== Mus musculus Coiled-coil and C2 domain-containing protein 1A (Cc2d1a) ==

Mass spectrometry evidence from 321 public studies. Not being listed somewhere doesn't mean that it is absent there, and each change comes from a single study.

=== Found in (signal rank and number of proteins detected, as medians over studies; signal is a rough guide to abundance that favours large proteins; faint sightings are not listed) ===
* IMG microglial cells	no. 1400 of 8100 (1 study)
* intestinal crypts	no. 1200 of 4100 (1 study)
* thalamus	no. 1800 of 8800 (1 study)
* osteoclasts	no. 1200 of 3400 (1 study)
* midbrain	no. 1500 of 5100 (1 study)
* blood myeloid cells	no. 1600 of 6000 (1 study)
* spermatocytes	no. 2000 of 7000 (1 study)
* podocytes	no. 2000 of 7400 (1 study)
* cortical astrocytes	no. 1900 of 6500 (1 study)
* C2C12 cells	no. 2100 of 7200 (1 study)
* Pfa1 cells	no. 1600 of 4100 (1 study)
* B16-F10 cells	no. 2200 of 7400 (1 study)
* primary neurons	no. 2500 of 9200 (1 study)
* colon epithelium (Mus musculus with Citrobacter rodentium)	no. 2100 of 6300 (1 study)
* lung fibroblasts	no. 2200 of 7100 (1 study)
* induced regulatory T cells	no. 1700 of 3800 (1 study)
* cortical neurons	no. 2100 of 6000 (5 studies, 860 to 3400)
* cecal submucosal edema	no. 1300 of 2100 (1 study)
* colon epithelial cells	no. 2300 of 6800 (3 studies, 2000 to 2400)
* prefrontal cortex	no. 2100 of 5600 (4 studies, 2100 to 2800)
* spermatogonia	no. 2200 of 5900 (2 studies, 2100 to 2300)
* C2C12 myotubes	no. 2100 of 5400 (2 studies, 1600 to 2600)
* hypothalamus	no. 2300 of 6200 (6 studies, 1200 to 3200)
* N9 microglia	no. 2300 of 6300 (1 study)
* bone marrow-derived macrophages	no. 2400 of 6300 (6 studies, 1100 to 3600)
* mast cells	no. 2400 of 6600 (1 study)
* pancreas	no. 2700 of 7400 (2 studies, 1900 to 3400)
* brain	no. 2400 of 5800 (32 studies, middle half 1900 to 3100)
* fibroblasts	no. 2500 of 6400 (2 studies)
* LM3 cells	no. 2400 of 5800 (1 study)
* nucleus pulposus	no. 2000 of 4300 (1 study)
* striatum	no. 2300 of 5400 (6 studies, 1500 to 3300)
* thoracic aorta	no. 2900 of 7900 (1 study)
* MutuDC cells	no. 2600 of 6400 (1 study)
* embryonic fibroblasts	no. 2600 of 6400 (17 studies, middle half 2200 to 2900)
* glomeruli	no. 3200 of 9700 (1 study)
* cortical neurons (Mus musculus with West Nile virus)	no. 2300 of 4800 (1 study)
* naive CD4+ T cells	no. 2100 of 4200 (2 studies, 1800 to 2400)
* cerebellum	no. 2600 of 6200 (4 studies, 1800 to 3300)
* blastocyst	no. 2400 of 5200 (2 studies, 1800 to 3100)
* full-grown oocytes	no. 2000 of 3400 (1 study)
* NSC-34 cells	no. 2700 of 6300 (1 study)
* dentate gyrus	no. 2400 of 4700 (1 study)
* hippocampus	no. 2400 of 5000 (26 studies, middle half 1600 to 2900)
* activated CD4+ T cells	no. 2400 of 4600 (2 studies, 1700 to 3000)
* cancer-associated fibroblasts	no. 2600 of 5500 (1 study)
* NIH-3T3 cells	no. 2900 of 6800 (3 studies, 2200 to 4000)
* pancreatic cancer cells	no. 3000 of 7100 (1 study)
* cerebral cortex	no. 2900 of 6600 (9 studies, middle half 2000 to 3100)
* paw skin	no. 3000 of 6900 (2 studies, 2500 to 3500)
* Th17 cells	no. 2800 of 6000 (1 study)
* kidney glomerulus	no. 3400 of 8800 (1 study)
* round spermatids	no. 3100 of 7000 (1 study)
* tenocytes	no. 2900 of 6200 (1 study)
* lung adenocarcinoma cells	no. 2800 of 5500 (1 study)
* cultured hippocampal neurons	no. 2500 of 4400 (1 study)
* frontal cortex	no. 2800 of 5400 (2 studies, 1500 to 4000)
* E0771 cells	no. 2900 of 6000 (1 study)
* CGR8 cells	no. 3000 of 6000 (1 study)
* B cells	no. 3300 of 7200 (2 studies, 2300 to 4300)
* ML-1 cells	no. 3300 of 7000 (1 study)
* pancreatic islets	no. 3600 of 8400 (3 studies, 3500 to 3700)
* bone marrow inflammatory monocytes	no. 3200 of 6700 (1 study)
* hippocampal neurons	no. 3400 of 7300 (2 studies, 3300 to 3500)
* CLU177 cells	no. 2600 of 4100 (1 study)
* gonadal white adipocytes	no. 3500 of 7600 (1 study)
* Paneth cells (Mus musculus with Salmonella enterica)	no. 2700 of 4600 (1 study)
* large intestine	no. 3500 of 7300 (1 study)
* macrophages	no. 3000 of 5500 (2 studies, 2900 to 3200)
* neuroblastoma tumor	no. 3700 of 8200 (2 studies, 2900 to 4600)
* ovary	no. 3700 of 7900 (1 study)
* nucleus accumbens	no. 3000 of 5400 (1 study)
* skeletal muscle	no. 2600 of 3800 (3 studies, 2200 to 5500)
* sciatic nerve	no. 3400 of 6700 (4 studies, 2900 to 3900)
* testis	no. 3600 of 7200 (5 studies, 2400 to 5200)
* hepatocytes	no. 3200 of 5800 (2 studies, 2600 to 3800)
* intestine	no. 3700 of 7800 (2 studies, 3500 to 3900)
* Paneth cells	no. 2900 of 4600 (1 study)
* small cell lung cancer cells	no. 3200 of 5700 (1 study)
* immortalized bone marrow-derived macrophages	no. 3100 of 5400 (2 studies, 2000 to 4200)
* activated B cells	no. 3700 of 7800 (2 studies, 3700 to 3800)
* colon (Mus musculus with Citrobacter rodentium)	no. 2900 of 4700 (1 study)
* astrocytes	no. 3500 of 6800 (2 studies, 2800 to 4200)
* calvarial osteoblasts	no. 3000 of 4800 (1 study)
* embryo head	no. 3700 of 7400 (1 study)
* stomach	no. 3800 of 7700 (3 studies, 3600 to 5200)
* embryonic stem cells	no. 3400 of 6100 (13 studies, middle half 3100 to 3700)
* T-cell blasts	no. 2800 of 4100 (1 study)
* immortalized macrophages	no. 3100 of 4900 (1 study)
* natural killer cells	no. 3000 of 4600 (2 studies, 2900 to 3000)
* iKras PDAC cells	no. 3200 of 5100 (1 study)
* retina	no. 3400 of 5900 (6 studies, 1000 to 4300)
* liver	no. 3700 of 7000 (19 studies, middle half 3200 to 4900)
* dorsal root ganglion	no. 4200 of 8800 (2 studies, 3900 to 4400)
* heart left ventricle	no. 3200 of 5100 (2 studies, 3000 to 3400)
* distal colon	no. 3500 of 6000 (1 study)
* pluripotent stem cells	no. 3800 of 7000 (1 study)
* preosteoclasts	no. 3400 of 5600 (1 study)
* diaphragm	no. 3500 of 6100 (1 study)
* MEF cells	no. 3300 of 5100 (1 study)
* forebrain	no. 4000 of 7600 (1 study)
* blood progenitor cells	no. 4200 of 8300 (1 study)
* liver sinusoidal endothelial cells	no. 3700 of 6500 (1 study)
* primary myoblasts	no. 3300 of 5000 (2 studies, 2500 to 4100)
* cultured microglia	no. 3900 of 7000 (1 study)
* glomerulus	no. 3700 of 6300 (3 studies, 2700 to 4400)
* femur	no. 3700 of 6200 (1 study)
* proximal colon	no. 3600 of 5900 (1 study)
* CD4+ T cells	no. 3900 of 7100 (5 studies, 3500 to 5200)
* pancreatic epithelial cells	no. 3400 of 5400 (1 study)
* ileum	no. 3600 of 6100 (1 study)
* bone marrow	no. 3700 of 6200 (1 study)
* brain endothelial cells	no. 4000 of 7200 (1 study)
* heart	no. 3300 of 4900 (2 studies, 2200 to 4400)
* BV-2 cells	no. 4000 of 7100 (2 studies, 3700 to 4300)
* bEnd.3 cells	no. 3500 of 5600 (1 study)
* kidney	no. 3900 of 6800 (3 studies, 2800 to 4100)
* pancreatic cancer organoids	no. 3400 of 5100 (1 study)
* small intestine	no. 3700 of 6000 (2 studies, 3500 to 3900)
* RAW264.7 cells	no. 3800 of 6200 (1 study)
* T cells	no. 4000 of 6800 (2 studies, 3900 to 4100)
* muscle stem cells	no. 4000 of 6900 (1 study)
* spleen	no. 4400 of 8100 (5 studies, 1700 to 5600)
* gonadal adipose tissue	no. 3900 of 6400 (1 study)
* peritoneal macrophages	no. 4000 of 6800 (1 study)
* activated splenocytes	no. 3500 of 5000 (1 study)
* pericytes	no. 3500 of 5000 (1 study)
* CD8+ T cells	no. 4100 of 6900 (9 studies, middle half 3900 to 4400)
* splenic red pulp macrophages	no. 4000 of 6400 (1 study)
* pelvis	no. 3900 of 6100 (1 study)
* Th2 cells	no. 4200 of 7200 (2 studies, 4000 to 4400)
* MIN6 cells	no. 4600 of 8300 (1 study)
* posterior presomitic mesoderm	no. 4500 of 7800 (1 study)
* lung	no. 4200 of 7000 (9 studies, middle half 3800 to 5000)
* cytotoxic T cells	no. 4200 of 6700 (2 studies, 3600 to 4700)
* subcutaneous white adipose tissue	no. 4300 of 7100 (2 studies, 4000 to 4600)
* forearm bone	no. 4100 of 6400 (1 study)
* lymph node T cells	no. 4400 of 7000 (1 study)
* spinal cord macrophages	no. 4800 of 8400 (1 study)
* colon	no. 4800 of 8200 (4 studies, 2500 to 5300)
* thymus	no. 4800 of 7900 (2 studies, 4500 to 5100)
* cardiac outflow tract	no. 4300 of 6200 (1 study)
* Neuro-2a cells	no. 4700 of 7200 (2 studies, 4400 to 5100)
* kidney tubules	no. 4500 of 6600 (1 study)
* spinal cord stem cell cultures	no. 4900 of 7700 (1 study)
* somites	no. 4900 of 7500 (1 study)
* visceral adipose tissue	no. 5400 of 8700 (1 study)
* intestinal epithelial cells	no. 5000 of 7300 (1 study)
* anterior presomitic mesoderm	no. 5100 of 7500 (1 study)
* subcutaneous adipose tissue	no. 5600 of 8700 (1 study)
* Hepa 1-6 cells	no. 5400 of 7800 (1 study)

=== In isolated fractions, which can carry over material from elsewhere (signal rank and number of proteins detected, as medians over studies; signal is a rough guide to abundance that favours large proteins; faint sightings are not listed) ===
* inferior colliculus, synaptosome-enriched P2 fraction	no. 680 of 4700 (1 study)
* striatum synaptosomes, synaptosomes	no. 690 of 2500 (1 study)
* retina, membranes	no. 1200 of 4200 (1 study)
* cerebral cortex, synaptoneurosomes	no. 1800 of 8600 (1 study)

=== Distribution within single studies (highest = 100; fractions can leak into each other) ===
* cultured microglia 100, BV-2 cells 87, microglia 39
* brain 100, skeletal muscle 84, large intestine 69, stomach 66, down to kidney 45
* fractions of neural stem cells: nucleus 100, whole 46, cytosol 38
* fractions of 4T1 cells: small extracellular vesicles 100, large extracellular vesicles 24, blebbisomes 19, motile vesicles 18, down to 2800 g pellet 14

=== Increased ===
* LPS + IL-4 stimulation vs naive [primary B cells from mouse lymph nodes, activated in culture]: 5.3-fold (n=3)
* activated vs naive [primary B cells from mouse lymph nodes]: 3.2-fold (n=3)
* LPS and IL-4 (24 h) vs naive [CD19+ B cells sorted from lymph nodes of adult C57BL/6 mice]: 2.1-fold (n=3)
* anti-CD40 + IL-4 (40 h) vs naive [B cells purified from lymph nodes of adult C57BL/6 mice]: 1.6-fold (n=3)
* anti-IgM + IL-4 (40 h) vs naive [B cells purified from lymph nodes of adult C57BL/6 mice]: 1.5-fold (n=3)
* Compound 27 Elovl1 inhibitor (7 days) vs vehicle [membrane fraction of bone marrow cells from INR leukemic mice co-cultured with bone marrow endothelial cells]: 1.7-fold (n=3)
* Igf2 GGCT motif deletion vs wild type [C2C12 mouse myoblast cell lysates]: 2.6-fold
* Klhl13 and Dusp9 heterozygous deletion vs XX wild type [female 1.8 XX mouse embryonic stem cells]: 1.6-fold (n=6)
* ethanol vs untreated, in Bbs4 knockout cells [mouse kidney medullary (KM) cells]: 2.4-fold (n=3)
* hepatocyte-specific Atg7 knockout vs control [cytoplasmic fraction of livers from 3-month-old C57BL/6 mice]: 2.4-fold
* E15.5 vs E14 [neocortex lysate of CD-1 mice]: 1.5-fold (n=3)
* 4 weeks vs 1 week of age [spleen of C57BL/6J mice]: 1.8-fold (n=10)

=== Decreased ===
* TLR9 ligand added vs none, in wild-type B cells stimulated with anti-IgM and anti-CD40 [splenic CD23+ B cells from mice, purified and stimulated in vitro]: 1.4-fold (n=4)
* TLR9 ligand added vs none, in Rock1 knockout B cells stimulated with anti-IgM and anti-CD40 [splenic CD23+ B cells from mice, purified and stimulated in vitro]: 1.4-fold (n=4)
* 4 weeks vs 1 week of age [brain of C57BL/6J mice]: 1.6-fold (n=9)
* DSS colitis day 38 vs healthy [decellularized extracellular matrix of colon from mice]: 2-fold (n=5)
* DSS colitis day 80 vs healthy [decellularized extracellular matrix of colon from mice]: 2.2-fold (n=5)
* ZNG1 mutant vs wild type, both with Beng50 [cultured mouse cells with mutant ZNG1 vs cultured mouse cells with wild-type ZNG1]: 1.6-fold (n=4)
* serum/LIF steady state vs 2iL ground state [mouse E14Tg2a embryonic stem cells]: 1.6-fold (n=3)
* Pam3CSK4 (100 ng/mL, 6 h) vs untreated [immortalized bone-marrow-derived macrophages from mice]: 1.7-fold (n=3)
* young plasma sEV injection vs PBS injection [kidney of 21-month-old male C57BL/6J mice]: 1.7-fold (n=4)
* 24 h 2D culture of primary hepatocytes vs whole liver [primary hepatocytes isolated from liver of adult male C57BL/6NTac mice and 2D-cultured vs liver of adult male C57BL/6NTac mice]: 1.7-fold (n=8)
* zygotene vs leptotene spermatocytes [sorted male germ cells from mouse testis]: 1.5-fold (n=3)
* high-fat diet vs control diet [visceral white adipose tissue of adult male C57BL/6 mice]: 7.7-fold (n=6)
* high-fat diet in low responders vs control diet [visceral white adipose tissue of adult male C57BL/6 mice]: 11-fold (n=6)

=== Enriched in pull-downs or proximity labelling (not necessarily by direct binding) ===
* PSD95 turboID vs cytosolic turboID [streptavidin pull-downs of biotinylated proteins from mouse cortical neurons]: 2.2-fold (n=2)
* PSD95 turboID vs no turboID [streptavidin pull-downs of biotinylated proteins from mouse cortical neurons]: 3.9-fold (n=2)
* PSD95 intrabody-TurboID vs control TurboID, wild-type mice, 1 month [biotinylated proteins captured from hippocampal CA1 pyramidal neurons of mice]: 3.1-fold (n=4)
* PSD95 intrabody-TurboID vs control TurboID, AppNL-G-F mice, 1 month [biotinylated proteins captured from hippocampal CA1 pyramidal neurons of mice]: 3.1-fold (n=4)
* PSD95 intrabody-TurboID vs control TurboID, wild-type mice, 6 months [biotinylated proteins captured from hippocampal CA1 pyramidal neurons of mice]: 3-fold (n=4)
* PSD95 intrabody-TurboID vs control TurboID, AppNL-G-F mice, 6 months [biotinylated proteins captured from hippocampal CA1 pyramidal neurons of mice]: 3.3-fold (n=4); this study has 4 more such comparisons
* PSD-targeted TurboID vs no TurboID [streptavidin pull-downs from somatosensory cortex of Tlx3-Cre mice (layer 5 IT neurons)]: quantified only in Tlx3 PSD (n=2)
* PSD-targeted TurboID vs cytoplasmic TurboID [streptavidin pull-downs from somatosensory cortex of Tlx3-Cre mice (layer 5 IT neurons)]: 2.4-fold (n=3)
* PSD-targeted TurboID vs no TurboID [streptavidin pull-downs from somatosensory cortex of Sim1-Cre mice (layer 5 PT neurons)]: quantified only in Sim1 PSD (n=2)
* PSD-targeted TurboID vs cytoplasmic TurboID [streptavidin pull-downs from somatosensory cortex of Sim1-Cre mice (layer 5 PT neurons)]: 2.3-fold (n=3)
* Anxa1-Cre APEX2 pull-down vs Cre-negative control, Lrrk2 G2019S vehicle [streptavidin pull-downs of APEX2-biotinylated proteins from the substantia nigra pars compacta of adult mice with Anxa1-Cre-targeted dopamine neurons]: 5-fold (n=3)

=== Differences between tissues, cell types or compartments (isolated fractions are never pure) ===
* MoVes vs small EVs [extracellular vesicles from mouse 4T1 breast cancer cells]: 5-fold lower (n=3)
* MoVes vs large EVs [extracellular vesicles from mouse 4T1 breast cancer cells]: 1.6-fold lower (n=3)
* GFP-positive interneurons vs GFP-negative cells, both sham [Mus musculus]: 11-fold higher (n=6)
* kidney vs brain [Mus musculus]: 1.7-fold lower (n=2)
* liver vs brain [Mus musculus]: 1.5-fold lower (n=2)
* nucleus vs whole cell input [mouse neural stem cells]: 2.1-fold higher (n=4)
* nucleus vs cytosol [mouse neural stem cells]: 2.5-fold higher (n=4)
* pDC vs cDC1 [Mus musculus]: 3.7-fold higher (n=4)
* pDC vs cDC2 [Mus musculus]: 1.9-fold higher (n=4)
* TIS vs parental cell lysate [Mus musculus T-cell blasts]: 2.9-fold higher (n=3)

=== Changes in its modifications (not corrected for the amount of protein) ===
* S458 phosphorylation (Q8K1A6): 450 mOsm/l medium vs 350 mOsm/l control, both at 37 °C [quiescent primary lung fibroblasts from mice, grown to confluence in culture]: 1.5-fold lower (n=2)
* S458 phosphorylation (Q8K1A6): 32 °C vs 37 °C, both in 350 mOsm/l medium [quiescent primary lung fibroblasts from mice, grown to confluence in culture]: 1.7-fold lower (n=2)
* T91 phosphorylation (Q8K1A6): 450 mOsm/l medium vs 350 mOsm/l control, both at 37 °C [quiescent primary lung fibroblasts from mice, grown to confluence in culture]: 1.7-fold higher (n=2)